== Protein content of parental human MDA-MB-231 triple-negative breast cancer cells [1-435 of 5662] ==

MDA-MB-231 is a widely used human breast cancer cell line that lacks estrogen, progesterone and HER2 receptors (triple-negative) and has a mesenchymal, invasive character. These untreated parental cells served as the radiosensitive reference in a study of acquired radioresistance. Whole-cell lysates were analysed by label-free mass spectrometry.

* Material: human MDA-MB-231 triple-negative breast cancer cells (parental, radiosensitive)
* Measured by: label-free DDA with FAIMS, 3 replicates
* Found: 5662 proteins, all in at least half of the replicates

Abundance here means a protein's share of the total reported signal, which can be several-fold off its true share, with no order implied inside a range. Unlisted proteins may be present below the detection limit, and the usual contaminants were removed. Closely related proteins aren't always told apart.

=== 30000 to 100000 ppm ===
ACTG1 (Actin, cytoplasmic 2) [P63261]; EEF1A1 (Elongation factor 1-alpha 1) [P68104].

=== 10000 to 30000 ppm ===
ENO1 (Alpha-enolase) [P06733]; GAPDH (Glyceraldehyde-3-phosphate dehydrogenase) [P04406]; HSP90AA1 (Heat shock protein HSP 90-alpha) [P07900]; HSPA8 (Heat shock cognate 71 kDa protein) [P11142].

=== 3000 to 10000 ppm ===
ACTN4 (Alpha-actinin-4) [O43707]; AHNAK (Neuroblast differentiation-associated protein AHNAK) [Q09666]; ALDOA (Fructose-bisphosphate aldolase A) [P04075]; ANXA2 (Annexin A2) [P07355]; CCT8 (T-complex protein 1 subunit theta) [P50990]; CFL1 (Cofilin-1) [P23528]; DYNC1H1 (Cytoplasmic dynein 1 heavy chain 1) [Q14204]; EEF1G (Elongation factor 1-gamma) [P26641]; EEF2 (Elongation factor 2) [P13639]; EIF4A1 (Eukaryotic initiation factor 4A-I) [P60842]; FASN (Fatty acid synthase) [P49327]; FLNA (Filamin-A) [P21333]; FLNB (Filamin-B) [O75369]; H1-4 (Histone H1.4) [P10412]; HNRNPA1 (Heterogeneous nuclear ribonucleoprotein A1) [P09651]; HNRNPA2B1 (Heterogeneous nuclear ribonucleoproteins A2/B1) [P22626]; HSP90AB1 (Heat shock protein HSP 90-beta) [P08238]; HSP90B1 (Endoplasmin) [P14625]; HSPD1 (60 kDa heat shock protein, mitochondrial) [P10809]; LDHA (L-lactate dehydrogenase A chain) [P00338]; LDHB (L-lactate dehydrogenase B chain) [P07195]; MSN (Moesin) [P26038]; MT2A (Metallothionein-2) [P02795]; MYH9 (Myosin-9) [P35579]; NCL (Nucleolin) [P19338]; NPM1 (Nucleophosmin) [P06748]; PFN1 (Profilin-1) [P07737].
PGK1 (Phosphoglycerate kinase 1) [P00558]; PKM (Pyruvate kinase PKM) [P14618]; PLEC (Plectin) [Q15149]; PPIA (Peptidyl-prolyl cis-trans isomerase A) [P62937]; PRDX1 (Peroxiredoxin-1) [Q06830]; STIP1 (Stress-induced-phosphoprotein 1) [P31948]; TPI1 (Triosephosphate isomerase) [P60174]; TUBA1A (Tubulin alpha-1A chain) [Q71U36]; TUBB (Tubulin beta chain) [P07437]; VIM (Vimentin) [P08670]; YWHAZ (14-3-3 protein zeta/delta) [P63104].

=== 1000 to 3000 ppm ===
ACLY (ATP-citrate synthase) [P53396]; ACTN1 (Alpha-actinin-1) [P12814]; AHCY (Adenosylhomocysteinase) [P23526]; AKAP13 (A-kinase anchor protein 13) [Q12802]; ANXA1 (Annexin A1) [P04083]; ANXA5 (Annexin A5) [P08758]; ANXA6 (Annexin A6) [P08133]; ARFGEF2 (Brefeldin A-inhibited guanine nucleotide-exchange protein 2) [Q9Y6D5].
ATIC (Bifunctional purine biosynthesis protein ATIC) [P31939]; ATP1A1 (Sodium/potassium-transporting ATPase subunit alpha-1) [P05023]; ATP2A2 (Sarcoplasmic/endoplasmic reticulum calcium ATPase 2) [P16615]; ATP5F1A (ATP synthase F(1) complex subunit alpha, mitochondrial) [P25705]; ATP5F1B (ATP synthase F(1) complex subunit beta, mitochondrial) [P06576]; CALR (Calreticulin) [P27797]; CANX (Calnexin) [P27824]; CAPRIN1 (Caprin-1) [Q14444].
CCT2 (T-complex protein 1 subunit beta) [P78371]; CCT3 (T-complex protein 1 subunit gamma) [P49368]; CCT4 (T-complex protein 1 subunit delta) [P50991]; CCT5 (T-complex protein 1 subunit epsilon) [P48643]; CCT6A (T-complex protein 1 subunit zeta) [P40227]; CCT7 (T-complex protein 1 subunit eta) [Q99832]; CLTC (Clathrin heavy chain 1) [Q00610]; CSE1L (Exportin-2) [P55060].
DDX5 (Probable ATP-dependent RNA helicase DDX5) [P17844]; DHX9 (ATP-dependent RNA helicase A) [Q08211]; EEF1D (Elongation factor 1-delta) [P29692]; EIF3A (Eukaryotic translation initiation factor 3 subunit A) [Q14152]; EIF5A (Eukaryotic translation initiation factor 5A-1) [P63241]; EPRS1 (Bifunctional glutamate/proline--tRNA ligase) [P07814]; EZR (Ezrin) [P15311]; FEN1 (Flap endonuclease 1) [P39748].
FKBP4 (Peptidyl-prolyl cis-trans isomerase FKBP4) [Q02790]; G3BP1 (Ras GTPase-activating protein-binding protein 1) [Q13283]; GANAB (Neutral alpha-glucosidase AB) [Q14697]; GART (Trifunctional purine biosynthetic protein adenosine-3) [P22102]; GCN1 (Stalled ribosome sensor GCN1) [Q92616]; GDI2 (Rab GDP dissociation inhibitor beta) [P50395]; GPI (Glucose-6-phosphate isomerase) [P06744]; GSTO1 (Glutathione S-transferase omega-1) [P78417].
HMGA1 (High mobility group protein HMG-I/HMG-Y) [P17096]; HNRNPH1 (Heterogeneous nuclear ribonucleoprotein H) [P31943]; HNRNPK (Heterogeneous nuclear ribonucleoprotein K) [P61978]; HNRNPM (Heterogeneous nuclear ribonucleoprotein M) [P52272]; HNRNPU (Heterogeneous nuclear ribonucleoprotein U) [Q00839]; HSPA1B (Heat shock 70 kDa protein 1B) [P0DMV9]; HSPA4 (Heat shock 70 kDa protein 4) [P34932]; HSPA5 (Endoplasmic reticulum chaperone BiP) [P11021].
HSPA9 (Stress-70 protein, mitochondrial) [P38646]; HSPE1 (10 kDa heat shock protein, mitochondrial) [P61604]; HSPH1 (Heat shock protein 105 kDa) [Q92598]; IMPDH2 (Inosine-5'-monophosphate dehydrogenase 2) [P12268]; KHSRP (Far upstream element-binding protein 2) [Q92945]; KPNB1 (Importin subunit beta-1) [Q14974]; LASP1 (LIM and SH3 domain protein 1) [Q14847]; LMNA (Prelamin-A/C) [P02545].
LRPPRC (Leucine-rich PPR motif-containing protein, mitochondrial) [P42704]; MDH2 (Malate dehydrogenase, mitochondrial) [P40926]; MTHFD1 (C-1-tetrahydrofolate synthase, cytoplasmic) [P11586]; MYOF (Myoferlin) [Q9NZM1]; NAMPT (Nicotinamide phosphoribosyltransferase) [P43490]; NME2 (Nucleoside diphosphate kinase B) [P22392]; NUDC (Nuclear migration protein nudC) [Q9Y266]; P4HB (Protein disulfide-isomerase) [P07237].
PA2G4 (Proliferation-associated protein 2G4) [Q9UQ80]; PABPC1 (Polyadenylate-binding protein 1) [P11940]; PAICS (Bifunctional phosphoribosylaminoimidazole carboxylase/phosphoribosylaminoimidazole succinocarboxamide synthetase) [P22234]; PCBP1 (Poly(rC)-binding protein 1) [Q15365]; PDIA3 (Protein disulfide-isomerase A3) [P30101]; PEBP1 (Phosphatidylethanolamine-binding protein 1) [P30086]; PGAM1 (Phosphoglycerate mutase 1) [P18669]; PHB1 (Prohibitin 1) [P35232].
PHB2 (Prohibitin-2) [Q99623]; PPIB (Peptidyl-prolyl cis-trans isomerase B) [P23284]; PRKDC (DNA-dependent protein kinase catalytic subunit) [P78527]; PSMD2 (26S proteasome non-ATPase regulatory subunit 2) [Q13200]; RACK1 (Small ribosomal subunit protein RACK1) [P63244]; RAN (GTP-binding nuclear protein Ran) [P62826]; RPL13 (Large ribosomal subunit protein eL13) [P26373]; RPL17 (Large ribosomal subunit protein uL22) [P18621].
RPL3 (Large ribosomal subunit protein uL3) [P39023]; RPL4 (Large ribosomal subunit protein uL4) [P36578]; RPL5 (Large ribosomal subunit protein uL18) [P46777]; RPL6 (Large ribosomal subunit protein eL6) [Q02878]; RPL7 (Large ribosomal subunit protein uL30) [P18124]; RPL7A (Large ribosomal subunit protein eL8) [P62424]; RPLP0 (Large ribosomal subunit protein uL10) [P05388]; RPS18 (Small ribosomal subunit protein uS13) [P62269].
RPS19 (Small ribosomal subunit protein eS19) [P39019]; RPS2 (Small ribosomal subunit protein uS5) [P15880]; RPS20 (Small ribosomal subunit protein uS10) [P60866]; RPS25 (Small ribosomal subunit protein eS25) [P62851]; RPS27A (Ubiquitin-ribosomal protein eS31 fusion protein) [P62979]; RPS3 (Small ribosomal subunit protein uS3) [P23396]; RPS3A (Small ribosomal subunit protein eS1) [P61247]; RPS4X (Small ribosomal subunit protein eS4, X isoform) [P62701].
RPS9 (Small ribosomal subunit protein uS4) [P46781]; SERBP1 (SERPINE1 mRNA-binding protein 1) [Q8NC51]; SLC25A6 (ADP/ATP translocase 3) [P12236]; SPTAN1 (Spectrin alpha chain, non-erythrocytic 1) [Q13813]; SPTBN1 (Spectrin beta chain, non-erythrocytic 1) [Q01082]; SSB (Lupus La protein) [P05455]; STMN1 (Stathmin) [P16949]; SYNCRIP (Heterogeneous nuclear ribonucleoprotein Q) [O60506].
TAGLN2 (Transgelin-2) [P37802]; TALDO1 (Transaldolase) [P37837]; TARS1 (Threonine--tRNA ligase 1, cytoplasmic) [P26639]; TCP1 (T-complex protein 1 subunit alpha) [P17987]; TKT (Transketolase) [P29401]; TLN1 (Talin-1) [Q9Y490]; TPM4 (Tropomyosin alpha-4 chain) [P67936]; TRIM28 (Transcription intermediary factor 1-beta) [Q13263].
VCL (Vinculin) [P18206]; VCP (Transitional endoplasmic reticulum ATPase) [P55072]; XRCC5 (X-ray repair cross-complementing protein 5) [P13010]; XRCC6 (X-ray repair cross-complementing protein 6) [P12956]; YBX1 (Y-box-binding protein 1) [P67809]; YWHAB (14-3-3 protein beta/alpha) [P31946]; YWHAG (14-3-3 protein gamma) [P61981].

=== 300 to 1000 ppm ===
AARS1 (Alanine--tRNA ligase, cytoplasmic) [P49588]; ABCE1 (ATP-binding cassette sub-family E member 1) [P61221]; ACAT1 (Acetyl-CoA acetyltransferase, mitochondrial) [P24752]; AHSA1 (Activator of 90 kDa heat shock protein ATPase homolog 1) [O95433]; ANP32A (Acidic leucine-rich nuclear phosphoprotein 32 family member A) [P39687]; ANP32B (Acidic leucine-rich nuclear phosphoprotein 32 family member B) [Q92688]; ANXA3 (Annexin A3) [P12429]; AP2B1 (AP-2 complex subunit beta) [P63010]; APEX1 (DNA repair nuclease/redox regulator APEX1) [P27695]; ARCN1 (Coatomer subunit delta) [P48444]; ARF4 (ADP-ribosylation factor 4) [P18085]; ARHGDIA (Rho GDP-dissociation inhibitor 1) [P52565]; BCAP31 (B-cell receptor-associated protein 31) [P51572]; BTF3 (Transcription factor BTF3) [P20290]; BZW1 (eIF5-mimic protein 2) [Q7L1Q6]; CACYBP (Calcyclin-binding protein) [Q9HB71]; CAD (Multifunctional protein CAD) [P27708]; CAND1 (Cullin-associated NEDD8-dissociated protein 1) [Q86VP6]; CAP1 (Adenylyl cyclase-associated protein 1) [Q01518]; CAPG (Macrophage-capping protein) [P40121]; CAPZB (F-actin-capping protein subunit beta) [P47756]; CD44 (CD44 antigen) [P16070]; CDC37 (Hsp90 co-chaperone Cdc37) [Q16543]; CDC42 (Cell division control protein 42 homolog) [P60953].
CDK1 (Cyclin-dependent kinase 1) [P06493]; CKAP4 (Cytoskeleton-associated protein 4) [Q07065]; CKAP5 (Cytoskeleton-associated protein 5) [Q14008]; CLIC1 (Chloride intracellular channel protein 1) [O00299]; CNBP (CCHC-type zinc finger nucleic acid binding protein) [P62633]; CNDP2 (Cytosolic non-specific dipeptidase) [Q96KP4]; CNN3 (Calponin-3) [Q15417]; COPB1 (Coatomer subunit beta) [P53618]; CORO1C (Coronin-1C) [Q9ULV4]; COTL1 (Coactosin-like protein) [Q14019]; COX4I1 (Cytochrome c oxidase subunit 4 isoform 1, mitochondrial) [P13073]; CPNE1 (Copine-1) [Q99829]; CSDE1 (Cold shock domain-containing protein E1) [O75534]; CTTN (Src substrate cortactin) [Q14247]; DARS1 (Aspartate--tRNA ligase, cytoplasmic) [P14868]; DDB1 (DNA damage-binding protein 1) [Q16531]; DDX1 (ATP-dependent RNA helicase DDX1) [Q92499]; DDX39A (ATP-dependent RNA helicase DDX39A) [O00148]; DDX3X (ATP-dependent RNA helicase DDX3X) [O00571]; DDX46 (Probable ATP-dependent RNA helicase DDX46) [Q7L014]; DEK (Protein DEK) [P35659]; DLST (Dihydrolipoyllysine-residue succinyltransferase component of 2-oxoglutarate dehydrogenase complex, mitochondrial) [P36957]; DNAJA1 (DnaJ homolog subfamily A member 1) [P31689]; DNMT1 (DNA (cytosine-5)-methyltransferase 1) [P26358].
DTYMK (Thymidylate kinase) [P23919]; DUT (Deoxyuridine 5'-triphosphate nucleotidohydrolase, mitochondrial) [P33316]; EGFR (Epidermal growth factor receptor) [P00533]; EHD1 (EH domain-containing protein 1) [Q9H4M9]; EIF2S1 (Eukaryotic translation initiation factor 2 subunit 1) [P05198]; EIF2S2 (Eukaryotic translation initiation factor 2 subunit 2) [P20042]; EIF2S3 (Eukaryotic translation initiation factor 2 subunit 3) [P41091]; EIF3B (Eukaryotic translation initiation factor 3 subunit B) [P55884]; EIF3C (Eukaryotic translation initiation factor 3 subunit C) [Q99613]; EIF3D (Eukaryotic translation initiation factor 3 subunit D) [O15371]; EIF3E (Eukaryotic translation initiation factor 3 subunit E) [P60228]; EIF3G (Eukaryotic translation initiation factor 3 subunit G) [O75821]; EIF3H (Eukaryotic translation initiation factor 3 subunit H) [O15372]; EIF3I (Eukaryotic translation initiation factor 3 subunit I) [Q13347]; EIF3J (Eukaryotic translation initiation factor 3 subunit J) [O75822]; EIF3L (Eukaryotic translation initiation factor 3 subunit L) [Q9Y262]; EIF4B (Eukaryotic translation initiation factor 4B) [P23588]; EIF4G1 (Eukaryotic translation initiation factor 4 gamma 1) [Q04637]; EIF4H (Eukaryotic translation initiation factor 4H) [Q15056]; EIF5B (Eukaryotic translation initiation factor 5B) [O60841]; ERO1A (ERO1-like protein alpha) [Q96HE7]; ERP29 (Endoplasmic reticulum resident protein 29) [P30040]; ETF1 (Eukaryotic peptide chain release factor subunit 1) [P62495]; FABP5 (Fatty acid-binding protein 5) [Q01469].
FH (Fumarate hydratase, mitochondrial) [P07954]; FSCN1 (Fascin) [Q16658]; FUBP1 (Far upstream element-binding protein 1) [Q96AE4]; G6PD (Glucose-6-phosphate 1-dehydrogenase) [P11413]; GARS1 (Glycine--tRNA ligase) [P41250]; GLUD1 (Glutamate dehydrogenase 1, mitochondrial) [P00367]; GMPS (GMP synthase [glutamine-hydrolyzing]) [P49915]; GOT2 (Aspartate aminotransferase, mitochondrial) [P00505]; GSPT1 (Eukaryotic peptide chain release factor GTP-binding subunit ERF3A) [P15170]; GSS (Glutathione synthetase) [P48637]; H2AX (Histone H2AX) [P16104]; HARS1 (Histidine--tRNA ligase, cytoplasmic) [P12081]; HDGF (Hepatoma-derived growth factor) [P51858]; HDLBP (Vigilin) [Q00341]; HK1 (Hexokinase-1) [P19367]; HM13 (Signal peptide peptidase) [Q8TCT9]; HMGB1 (High mobility group protein B1) [P09429]; HMGB2 (High mobility group protein B2) [P26583]; HNRNPA3 (Heterogeneous nuclear ribonucleoprotein A3) [P51991]; HNRNPD (Heterogeneous nuclear ribonucleoprotein D0) [Q14103]; HNRNPF (Heterogeneous nuclear ribonucleoprotein F) [P52597]; HNRNPL (Heterogeneous nuclear ribonucleoprotein L) [P14866]; HNRNPUL1 (Heterogeneous nuclear ribonucleoprotein U-like protein 1) [Q9BUJ2]; HYOU1 (Hypoxia up-regulated protein 1) [Q9Y4L1].
IARS1 (Isoleucine--tRNA ligase, cytoplasmic) [P41252]; ILF3 (Interleukin enhancer-binding factor 3) [Q12906]; IMMT (MICOS complex subunit MIC60) [Q16891]; IPO5 (Importin-5) [O00410]; IQGAP1 (Ras GTPase-activating-like protein IQGAP1) [P46940]; ITGB1 (Integrin beta-1) [P05556]; KARS1 (Lysine--tRNA ligase) [Q15046]; KIF5B (Kinesin-1 heavy chain) [P33176]; KPNA2 (Importin subunit alpha-1) [P52292]; KTN1 (Kinectin) [Q86UP2]; LARS1 (Leucine--tRNA ligase, cytoplasmic) [Q9P2J5]; LRRC59 (Leucine-rich repeat-containing protein 59) [Q96AG4]; LUC7L2 (Putative RNA-binding protein Luc7-like 2) [Q9Y383]; MAP4 (Microtubule-associated protein 4) [P27816]; MAPRE1 (Microtubule-associated protein RP/EB family member 1) [Q15691]; MARCKS (Myristoylated alanine-rich C-kinase substrate) [P29966]; MCM3 (DNA replication licensing factor MCM3) [P25205]; MCM4 (DNA replication licensing factor MCM4) [P33991]; MCM6 (DNA replication licensing factor MCM6) [Q14566]; MCM7 (DNA replication licensing factor MCM7) [P33993]; MDH1 (Malate dehydrogenase, cytoplasmic) [P40925]; NAA15 (N-alpha-acetyltransferase 15, NatA auxiliary subunit) [Q9BXJ9]; NACA (Nascent polypeptide-associated complex subunit alpha, muscle-specific form) [E9PAV3]; NONO (Non-POU domain-containing octamer-binding protein) [Q15233].
NSUN2 (RNA cytosine C(5)-methyltransferase NSUN2) [Q08J23]; OLA1 (Obg-like ATPase 1) [Q9NTK5]; PARK7 (Parkinson disease protein 7) [Q99497]; PARP1 (Poly [ADP-ribose] polymerase 1) [P09874]; PCBP2 (Poly(rC)-binding protein 2) [Q15366]; PCNA (Proliferating cell nuclear antigen) [P12004]; PDCD6IP (Programmed cell death 6-interacting protein) [Q8WUM4]; PDIA4 (Protein disulfide-isomerase A4) [P13667]; PDIA6 (Protein disulfide-isomerase A6) [Q15084]; PDLIM5 (PDZ and LIM domain protein 5) [Q96HC4]; PFAS (Phosphoribosylformylglycinamidine synthase) [O15067]; PFKP (ATP-dependent 6-phosphofructokinase, platelet type) [Q01813]; PGD (6-phosphogluconate dehydrogenase, decarboxylating) [P52209]; PLS3 (Plastin-3) [P13797]; PNP (Purine nucleoside phosphorylase) [P00491]; PPA1 (Inorganic pyrophosphatase) [Q15181]; PPM1G (Protein phosphatase 1G) [O15355]; PPP1CA (Serine/threonine-protein phosphatase PP1-alpha catalytic subunit) [P62136]; PPP1R12A (Protein phosphatase 1 regulatory subunit 12A) [O14974]; PRDX6 (Peroxiredoxin-6) [P30041]; PRKCSH (Glucosidase 2 subunit beta) [P14314]; PRMT1 (Protein arginine N-methyltransferase 1) [Q99873]; PRPF19 (Pre-mRNA-processing factor 19) [Q9UMS4]; PRPF8 (Pre-mRNA-processing-splicing factor 8) [Q6P2Q9].
PRRC2C (Protein PRRC2C) [Q9Y520]; PSAT1 (Phosphoserine aminotransferase) [Q9Y617]; PSMA1 (Proteasome subunit alpha type-1) [P25786]; PSMA3 (Proteasome subunit alpha type-3) [P25788]; PSMA6 (Proteasome subunit alpha type-6) [P60900]; PSMA7 (Proteasome subunit alpha type-7) [O14818]; PSMB1 (Proteasome subunit beta type-1) [P20618]; PSMB7 (Proteasome subunit beta type-7) [Q99436]; PSMC1 (26S proteasome regulatory subunit 4) [P62191]; PSMC2 (26S proteasome regulatory subunit 7) [P35998]; PSMC3 (26S proteasome regulatory subunit 6A) [P17980]; PSMC4 (26S proteasome regulatory subunit 6B) [P43686]; PSMC5 (26S proteasome regulatory subunit 8) [P62195]; PSMC6 (26S proteasome regulatory subunit 10B) [P62333]; PSMD1 (26S proteasome non-ATPase regulatory subunit 1) [Q99460]; PSMD11 (26S proteasome non-ATPase regulatory subunit 11) [O00231]; PSMD3 (26S proteasome non-ATPase regulatory subunit 3) [O43242]; PSME1 (Proteasome activator complex subunit 1) [Q06323]; PSME3 (Proteasome activator complex subunit 3) [P61289]; PTBP1 (Polypyrimidine tract-binding protein 1) [P26599]; PYGB (Glycogen phosphorylase, brain form) [P11216]; PYGL (Glycogen phosphorylase, liver form) [P06737]; QARS1 (Glutamine--tRNA ligase) [P47897]; RAB1B (Ras-related protein Rab-1B) [Q9H0U4].
RANBP1 (Ran-specific GTPase-activating protein) [P43487]; RARS1 (Arginine--tRNA ligase, cytoplasmic) [P54136]; RHOA (Transforming protein RhoA) [P61586]; RPL10A (Large ribosomal subunit protein uL1) [P62906]; RPL11 (Large ribosomal subunit protein uL5) [P62913]; RPL12 (Large ribosomal subunit protein uL11) [P30050]; RPL13A (Large ribosomal subunit protein uL13) [P40429]; RPL14 (Large ribosomal subunit protein eL14) [P50914]; RPL15 (Large ribosomal subunit protein eL15) [P61313]; RPL18 (Large ribosomal subunit protein eL18) [Q07020]; RPL18A (Large ribosomal subunit protein eL20) [Q02543]; RPL19 (Large ribosomal subunit protein eL19) [P84098]; RPL21 (Large ribosomal subunit protein eL21) [P46778]; RPL22 (Large ribosomal subunit protein eL22) [P35268]; RPL23 (Large ribosomal subunit protein uL14) [P62829]; RPL23A (Large ribosomal subunit protein uL23) [P62750]; RPL24 (Large ribosomal subunit protein eL24) [P83731]; RPL26 (Large ribosomal subunit protein uL24) [P61254]; RPL27 (Large ribosomal subunit protein eL27) [P61353]; RPL27A (Large ribosomal subunit protein uL15) [P46776]; RPL28 (Large ribosomal subunit protein eL28) [P46779]; RPL30 (Large ribosomal subunit protein eL30) [P62888]; RPL31 (Large ribosomal subunit protein eL31) [P62899]; RPL32 (Large ribosomal subunit protein eL32) [P62910].
RPL34 (Large ribosomal subunit protein eL34) [P49207]; RPL35A (Large ribosomal subunit protein eL33) [P18077]; RPL8 (Large ribosomal subunit protein uL2) [P62917]; RPN1 (Dolichyl-diphosphooligosaccharide--protein glycosyltransferase subunit 1) [P04843]; RPS10 (Small ribosomal subunit protein eS10) [P46783]; RPS11 (Small ribosomal subunit protein uS17) [P62280]; RPS12 (Small ribosomal subunit protein eS12) [P25398]; RPS13 (Small ribosomal subunit protein uS15) [P62277]; RPS14 (Small ribosomal subunit protein uS11) [P62263]; RPS15A (Small ribosomal subunit protein uS8) [P62244]; RPS16 (Small ribosomal subunit protein uS9) [P62249]; RPS17 (Small ribosomal subunit protein eS17) [P08708]; RPS21 (Small ribosomal subunit protein eS21) [P63220]; RPS27 (Small ribosomal subunit protein eS27) [P42677]; RPS28 (Small ribosomal subunit protein eS28) [P62857]; RPS5 (Small ribosomal subunit protein uS7) [P46782]; RPS7 (Small ribosomal subunit protein eS7) [P62081]; RPS8 (Small ribosomal subunit protein eS8) [P62241]; RPSA (Small ribosomal subunit protein uS2) [P08865]; RRBP1 (Ribosome-binding protein 1) [Q9P2E9]; RTCB (RNA-splicing ligase RtcB homolog) [Q9Y3I0]; RTN4 (Reticulon-4) [Q9NQC3]; RUVBL1 (RuvB-like 1) [Q9Y265]; RUVBL2 (RuvB-like 2) [Q9Y230].
SEPTIN9 (Septin-9) [Q9UHD8]; SET (Protein SET) [Q01105]; SF1 (Splicing factor 1) [Q15637]; SF3B1 (Splicing factor 3B subunit 1) [O75533]; SF3B2 (Splicing factor 3B subunit 2) [Q13435]; SF3B3 (Splicing factor 3B subunit 3) [Q15393]; SFPQ (Splicing factor, proline- and glutamine-rich) [P23246]; SHMT2 (Serine hydroxymethyltransferase, mitochondrial) [P34897]; SLC1A5 (Neutral amino acid transporter B(0)) [Q15758]; SLC25A3 (Solute carrier family 25 member 3) [Q00325]; SLC33A1 (Acetyl-coenzyme A transporter 1) [O00400]; SLC3A2 (Amino acid transporter heavy chain SLC3A2) [P08195]; SMC2 (Structural maintenance of chromosomes protein 2) [O95347]; SMC3 (Structural maintenance of chromosomes protein 3) [Q9UQE7]; SMC4 (Structural maintenance of chromosomes protein 4) [Q9NTJ3]; SND1 (Staphylococcal nuclease domain-containing protein 1) [Q7KZF4]; SNRNP200 (U5 small nuclear ribonucleoprotein 200 kDa helicase) [O75643]; SNRNP70 (U1 small nuclear ribonucleoprotein 70 kDa) [P08621]; SNRPD2 (Small nuclear ribonucleoprotein Sm D2) [P62316]; SRSF1 (Serine/arginine-rich splicing factor 1) [Q07955]; SRSF3 (Serine/arginine-rich splicing factor 3) [P84103]; SRSF6 (Serine/arginine-rich splicing factor 6) [Q13247]; STRAP (Serine-threonine kinase receptor-associated protein) [Q9Y3F4]; SUB1 (Activated RNA polymerase II transcriptional coactivator p15) [P53999].
TAF15 (TATA-binding protein-associated factor 2N) [Q92804]; TBCA (Tubulin-specific chaperone A) [O75347]; TCOF1 (Treacle protein) [Q13428]; TFRC (Transferrin receptor protein 1) [P02786]; TMPO (Lamina-associated polypeptide 2, isoform alpha) [P42166]; TOMM34 (Mitochondrial import receptor subunit TOM34) [Q15785]; TOP1 (DNA topoisomerase 1) [P11387]; TPD52L2 (Tumor protein D54) [O43399]; TPR (Nucleoprotein TPR) [P12270]; TPT1 (Translationally-controlled tumor protein) [P13693]; TUBB4B (Tubulin beta-4B chain) [P68371]; TUFM (Elongation factor Tu, mitochondrial) [P49411]; TXN (Thioredoxin) [P10599]; TXNDC5 (Thioredoxin domain-containing protein 5) [Q8NBS9]; TXNRD1 (Thioredoxin reductase 1, cytoplasmic) [Q16881]; U2AF2 (Splicing factor U2AF 65 kDa subunit) [P26368]; UBA1 (Ubiquitin-like modifier-activating enzyme 1) [P22314]; UBE2N (Ubiquitin-conjugating enzyme E2 N) [P61088]; UBE2V1 (Ubiquitin-conjugating enzyme E2 variant 1) [Q13404]; UBR4 (E3 ubiquitin-protein ligase UBR4) [Q5T4S7]; UPF1 (Regulator of nonsense transcripts 1) [Q92900]; USP14 (Ubiquitin carboxyl-terminal hydrolase 14) [P54578]; USP5 (Ubiquitin carboxyl-terminal hydrolase 5) [P45974]; VAPA (Vesicle-associated membrane protein-associated protein A) [Q9P0L0].
VARS1 (Valine--tRNA ligase) [P26640]; VASP (Vasodilator-stimulated phosphoprotein) [P50552]; VDAC1 (Non-selective voltage-gated ion channel VDAC1) [P21796]; VDAC2 (Non-selective voltage-gated ion channel VDAC2) [P45880]; WDR1 (WD repeat-containing protein 1) [O75083]; XPO1 (Exportin-1) [O14980]; YARS1 (Tyrosine--tRNA ligase, cytoplasmic) [P54577]; YWHAE (14-3-3 protein epsilon) [P62258].

Translation factors, cytoskeletal actin and tubulin, chaperones of the HSP90 and HSP70 families, and glycolytic enzymes such as GAPDH, enolase and pyruvate kinase dominate the list, as in most proliferating cultured cells. Vimentin ranks among the most abundant proteins, in keeping with the mesenchymal nature of this line.